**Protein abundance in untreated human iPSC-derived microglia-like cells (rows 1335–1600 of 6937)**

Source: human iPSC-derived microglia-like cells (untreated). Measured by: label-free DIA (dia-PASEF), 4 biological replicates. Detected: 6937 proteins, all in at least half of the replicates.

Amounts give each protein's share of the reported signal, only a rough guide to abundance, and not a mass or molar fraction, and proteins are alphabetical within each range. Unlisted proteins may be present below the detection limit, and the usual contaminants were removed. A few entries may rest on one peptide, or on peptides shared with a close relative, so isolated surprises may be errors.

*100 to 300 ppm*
• ABCE1 ATP-binding cassette sub-family E member 1
• ACAD8 Isobutyryl-CoA dehydrogenase, mitochondrial
• ACOT13 Acyl-coenzyme A thioesterase 13
• ADAP2 Arf-GAP with dual PH domain-containing protein 2
• ADK Adenosine kinase
• APOO MICOS complex subunit MIC26
• APPL1 DCC-interacting protein 13-alpha
• ARHGEF6 Rho guanine nucleotide exchange factor 6
• ARL8B ADP-ribosylation factor-like protein 8B
• ARMT1 Damage-control phosphatase ARMT1
• ATP5F1E/ATP5F1EP2 ATP synthase F(1) complex subunit epsilon, mitochondrial
• B2M Beta-2-microglobulin
• BASP1 Brain acid soluble protein 1
• BLMH Bleomycin hydrolase
• CALU Calumenin
• CAPNS1 Calpain small subunit 1
• CARD11 Caspase recruitment domain-containing protein 11
• CD53 Leukocyte surface antigen CD53
• CDC40 Pre-mRNA-processing factor 17
• CNN2 Calponin-2
• CPPED1 Serine/threonine-protein phosphatase CPPED1
• CWF19L1 CWF19-like protein 1
• DKC1 H/ACA ribonucleoprotein complex subunit DKC1
• DNAJB1 DnaJ homolog subfamily B member 1
• DOCK8 Dedicator of cytokinesis protein 8
• EBP 3-beta-hydroxysteroid-Delta(8),Delta(7)-isomerase
• EHD4 EH domain-containing protein 4
• EIF1 Eukaryotic translation initiation factor 1
• EIF3J Eukaryotic translation initiation factor 3 subunit J
• GAR1 H/ACA ribonucleoprotein complex subunit 1
• GFM1 Elongation factor G, mitochondrial
• GMPPA Mannose-1-phosphate guanylyltransferase regulatory subunit alpha
• GMPR2 GMP reductase 2
• GPS1 COP9 signalosome complex subunit 1
• GTF2I General transcription factor II-I
• HNMT Histamine N-methyltransferase
• ITGAV Integrin alpha-V
• KIF5B Kinesin-1 heavy chain
• KPNA3 Importin subunit alpha-4
• KPNA6 Importin subunit alpha-7
• LRRC57 Leucine-rich repeat-containing protein 57
• MACF1 Microtubule-actin cross-linking factor 1, isoforms 1/2/3/4/5
• MAN2B2 Epididymis-specific alpha-mannosidase
• MCTS1 Malignant T-cell-amplified sequence 1
• MEMO1 Protein MEMO1
• MOGS Mannosyl-oligosaccharide glucosidase
• MRC2 C-type mannose receptor 2
• MRPL22 Large ribosomal subunit protein uL22m
• MRPS23 Small ribosomal subunit protein mS23
• MT-CO1 Cytochrome c oxidase subunit 1
• MTREX Exosome RNA helicase MTR4
• MYADM Myeloid-associated differentiation marker
• NAAA N-acylethanolamine-hydrolyzing acid amidase
• NAPRT Nicotinate phosphoribosyltransferase
• NDRG1 Protein NDRG1
• NDRG2 Protein NDRG2
• NDUFA11 NADH dehydrogenase [ubiquinone] 1 alpha subcomplex subunit 11
• NDUFB5 NADH dehydrogenase [ubiquinone] 1 beta subcomplex subunit 5, mitochondrial
• NDUFS4 NADH dehydrogenase [ubiquinone] iron-sulfur protein 4, mitochondrial
• NIBAN2 Protein Niban 2
• NLRC4 NLR family CARD domain-containing protein 4
• NMT1 Glycylpeptide N-tetradecanoyltransferase 1
• NT5DC2 5'-nucleotidase domain-containing protein 2
• NUP210 Nuclear pore membrane glycoprotein 210
• OCIAD1 OCIA domain-containing protein 1
• OGFR Opioid growth factor receptor
• PCMT1 Protein-L-isoaspartate(D-aspartate) O-methyltransferase
• PCYT1A Choline-phosphate cytidylyltransferase A
• PDCD10 Programmed cell death protein 10
• PECAM1 Platelet endothelial cell adhesion molecule
• PELP1 Proline-, glutamic acid- and leucine-rich protein 1
• PICALM Phosphatidylinositol-binding clathrin assembly protein
• PITPNA Phosphatidylinositol transfer protein alpha isoform
• PITRM1 Presequence protease, mitochondrial
• PLOD1 Procollagen-lysine,2-oxoglutarate 5-dioxygenase 1
• PLOD3 Multifunctional procollagen lysine hydroxylase and glycosyltransferase LH3
• PPIF Peptidyl-prolyl cis-trans isomerase F, mitochondrial
• PPIG Peptidyl-prolyl cis-trans isomerase G
• RANBP1 Ran-specific GTPase-activating protein
• REEP5 Receptor expression-enhancing protein 5
• RNF213 E3 ubiquitin-protein ligase RNF213
• RPS23 Small ribosomal subunit protein uS12
• RPS6KA1 Ribosomal protein S6 kinase alpha-1
• SAFB Scaffold attachment factor B1
• SEC23IP SEC23-interacting protein
• SF3A3 Splicing factor 3A subunit 3
• SIRPA Tyrosine-protein phosphatase non-receptor type substrate 1
• SLC37A2 Glucose-6-phosphate exchanger SLC37A2
• SLIRP SRA stem-loop-interacting RNA-binding protein, mitochondrial
• SMAP1 Stromal membrane-associated protein 1
• SMU1 WD40 repeat-containing protein SMU1
• SNRPA U1 small nuclear ribonucleoprotein A
• SNX27 Sorting nexin-27
• SPCS1 Signal peptidase complex subunit 1
• SRP54 Signal recognition particle subunit SRP54
• STAT3 Signal transducer and activator of transcription 3
• STK10 Serine/threonine-protein kinase 10
• STK4 Serine/threonine-protein kinase 4
• STRAP Serine-threonine kinase receptor-associated protein
• STX12 Syntaxin-12
• SUMF2 Inactive C-alpha-formylglycine-generating enzyme 2
• TLR7 Toll-like receptor 7
• TPM3 Tropomyosin alpha-3 chain
• TRIM25 E3 ubiquitin/ISG15 ligase TRIM25
• TSN Translin
• TXNL1 Thioredoxin-like protein 1
• UMPS Uridine 5'-monophosphate synthase
• UROD Uroporphyrinogen decarboxylase
• VCL Vinculin
• VPS25 Vacuolar protein-sorting-associated protein 25
• WASHC5 WASH complex subunit 5
• WDFY4 WD repeat- and FYVE domain-containing protein 4
• WDR11 WD repeat-containing protein 11
• XPNPEP1 Xaa-Pro aminopeptidase 1

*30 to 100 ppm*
• ABCF1 ATP-binding cassette sub-family F member 1
• ABHD10 Palmitoyl-protein thioesterase ABHD10, mitochondrial
• ADPRS ADP-ribosylhydrolase ARH3
• ADSS2 Adenylosuccinate synthetase isozyme 2
• AIMP1 Aminoacyl tRNA synthase complex-interacting multifunctional protein 1
• ALG2 Alpha-1,3/1,6-mannosyltransferase ALG2
• ANOS1 Anosmin-1
• APIP Methylthioribulose-1-phosphate dehydratase
• ARHGAP9 Rho GTPase-activating protein 9
• ARPIN Arpin
• ASAP1 Arf-GAP with SH3 domain, ANK repeat and PH domain-containing protein 1
• ATG7 Ubiquitin-like modifier-activating enzyme ATG7
• ATL3 Atlastin-3
• ATP2B1 Plasma membrane calcium-transporting ATPase 1
• ATP6V1B1 V-type proton ATPase subunit B, kidney isoform
• BCAT2 Branched-chain-amino-acid aminotransferase, mitochondrial
• BTK Tyrosine-protein kinase BTK
• CD81 CD81 antigen
• CIRBP Cold-inducible RNA-binding protein
• CKLF Chemokine-like factor
• CNPY2 Protein canopy homolog 2
• COA3 Cytochrome c oxidase assembly factor 3 homolog, mitochondrial
• COPS2 COP9 signalosome complex subunit 2
• COPS5 COP9 signalosome complex subunit 5
• COQ5 2-methoxy-6-polyprenyl-1,4-benzoquinol methylase, mitochondrial
• CPOX Oxygen-dependent coproporphyrinogen-III oxidase, mitochondrial
• CRKL Crk-like protein
• CYBC1 Cytochrome b-245 chaperone 1
• CYTH4 Cytohesin-4
• CZIB CXXC motif containing zinc binding protein
• DCPS m7GpppX diphosphatase
• DDX42 ATP-dependent RNA helicase DDX42
• DHCR24 Delta(24)-sterol reductase
• DHRS4 Dehydrogenase/reductase SDR family member 4
• DIAPH1 Protein diaphanous homolog 1
• DNAJC13 DnaJ homolog subfamily C member 13
• DOCK4 Dedicator of cytokinesis protein 4
• DPP9 Dipeptidyl peptidase 9
• DRG2 Developmentally-regulated GTP-binding protein 2
• EIF1AX Eukaryotic translation initiation factor 1A, X-chromosomal
• EIF3G Eukaryotic translation initiation factor 3 subunit G
• EIF4G2 Eukaryotic translation initiation factor 4 gamma 2
• EIF4H Eukaryotic translation initiation factor 4H
• EMC1 ER membrane protein complex subunit 1
• ERGIC1 Endoplasmic reticulum-Golgi intermediate compartment protein 1
• FCER1G High affinity immunoglobulin epsilon receptor subunit gamma
• FCGR1A High affinity immunoglobulin gamma Fc receptor I
• FCGRT IgG receptor FcRn large subunit p51
• FMNL2 Formin-like protein 2
• FNTA Protein farnesyltransferase/geranylgeranyltransferase type-1 subunit alpha
• GABARAPL2 Gamma-aminobutyric acid receptor-associated protein-like 2
• GAPVD1 GTPase-activating protein and VPS9 domain-containing protein 1
• GCDH Glutaryl-CoA dehydrogenase, mitochondrial
• GCN1 Stalled ribosome sensor GCN1
• GGCT Gamma-glutamylcyclotransferase
• GHITM Growth hormone-inducible transmembrane protein
• GMIP GEM-interacting protein
• GNA13 Guanine nucleotide-binding protein subunit alpha-13
• GNAI1 Guanine nucleotide-binding protein G(i) subunit alpha-1
• GNAQ Guanine nucleotide-binding protein G(q) subunit alpha
• HCFC1 Host cell factor 1
• HDHD3 Haloacid dehalogenase-like hydrolase domain-containing protein 3
• HDLBP Vigilin
• HSD17B11 Estradiol 17-beta-dehydrogenase 11
• HSP90AB4P Putative heat shock protein HSP 90-beta 4
• HSPH1 Heat shock protein 105 kDa
• KIAA0930 Uncharacterized protein KIAA0930
• KTN1 Kinectin
• KYNU Kynureninase
• LAMB2 Laminin subunit beta-2
• LSS Lanosterol synthase
• MAPK14 Mitogen-activated protein kinase 14
• MCU Calcium uniporter protein, mitochondrial
• MGAT1 Alpha-1,3-mannosyl-glycoprotein 2-beta-N-acetylglucosaminyltransferase
• MGST3 Glutathione S-transferase 3, mitochondrial
• MMAB Corrinoid adenosyltransferase MMAB
• MMUT Methylmalonyl-CoA mutase, mitochondrial
• MOB4 MOB-like protein phocein
• MTA2 Metastasis-associated protein MTA2
• MTR Methionine synthase
• MYCBP2 E3 ubiquitin-protein ligase MYCBP2
• MYO1E Unconventional myosin-Ie
• MYO9B Unconventional myosin-IXb
• NAA15 N-alpha-acetyltransferase 15, NatA auxiliary subunit
• NDUFA7 NADH dehydrogenase [ubiquinone] 1 alpha subcomplex subunit 7
• NIT1 Deaminated glutathione amidase
• NLRP13 NACHT, LRR and PYD domains-containing protein 13
• NOP2 28S rRNA (cytosine(4447)-C(5))-methyltransferase
• NPL N-acetylneuraminate lyase
• NT5C 5'(3')-deoxyribonucleotidase, cytosolic type
• NT5C2 Cytosolic purine 5'-nucleotidase
• NTPCR Cancer-related nucleoside-triphosphatase
• NUBP1 Cytosolic Fe-S cluster assembly factor NUBP1
• NUDT16 U8 snoRNA-decapping enzyme
• NUP205 Nuclear pore complex protein Nup205
• ONECUT1 Hepatocyte nuclear factor 6
• OPLAH 5-oxoprolinase
• OSGEP tRNA N6-adenosine threonylcarbamoyltransferase
• PDPR Pyruvate dehydrogenase phosphatase regulatory subunit, mitochondrial
• PEG10 Retrotransposon-derived protein PEG10
• PFKM ATP-dependent 6-phosphofructokinase, muscle type
• PGAM5 Serine/threonine-protein phosphatase PGAM5, mitochondrial
• PLIN2 Perilipin-2
• PLSCR1 Phospholipid scramblase 1
• PLXNB2 Plexin-B2
• PMPCB Mitochondrial-processing peptidase subunit beta
• POLDIP2 Polymerase delta-interacting protein 2
• PRKACA cAMP-dependent protein kinase catalytic subunit alpha
• PRKAG1 5'-AMP-activated protein kinase subunit gamma-1
• PRPF31 U4/U6 small nuclear ribonucleoprotein Prp31
• PSMB7 Proteasome subunit beta type-7
• PTPRE Receptor-type tyrosine-protein phosphatase epsilon
• PTPRJ Receptor-type tyrosine-protein phosphatase eta
• PUF60 Poly(U)-binding-splicing factor PUF60
• RAB35 Ras-related protein Rab-35
• RAD50 DNA repair protein RAD50
• RAP1GDS1 Rap1 GTPase-GDP dissociation stimulator 1
• RBM4B RNA-binding protein 4B
• RDH13 Retinol dehydrogenase 13
• RER1 Protein RER1
• RHOT2 Mitochondrial Rho GTPase 2
• SDSL Serine dehydratase-like
• SF3B2 Splicing factor 3B subunit 2
• SH3GL1 Endophilin-A2
• SMARCA5 SWI/SNF-related matrix-associated actin-dependent regulator of chromatin subfamily A member 5
• SMC1A Structural maintenance of chromosomes protein 1A
• SMS Spermine synthase
• SNX6 Sorting nexin-6
• SPCS3 Signal peptidase complex subunit 3
• SPG21 Maspardin
• SPTBN1 Spectrin beta chain, non-erythrocytic 1
• SRPRB Signal recognition particle receptor subunit beta
• STAT1 Signal transducer and activator of transcription 1-alpha/beta
• STXBP3 Syntaxin-binding protein 3
• THYN1 Thymocyte nuclear protein 1
• TIMM13 Mitochondrial import inner membrane translocase subunit Tim13
• TM9SF2 Transmembrane 9 superfamily member 2
• TOP2B DNA topoisomerase 2-beta
• TPMT Thiopurine S-methyltransferase
• TRAPPC8 Trafficking protein particle complex subunit 8
• TSFM Elongation factor Ts, mitochondrial
• UBR4 E3 ubiquitin-protein ligase UBR4
• UFL1 E3 UFM1-protein ligase 1
• VBP1 Prefoldin subunit 3
• VPS13C Intermembrane lipid transfer protein VPS13C
• VSIG4 V-set and immunoglobulin domain-containing protein 4
• WDR18 WD repeat-containing protein 18
• WDR91 WD repeat-containing protein 91
• WIPF1 WAS/WASL-interacting protein family member 1
• YKT6 Synaptobrevin homolog YKT6
• ZMPSTE24 CAAX prenyl protease 1 homolog
• ZZEF1 Zinc finger ZZ-type and EF-hand domain-containing protein 1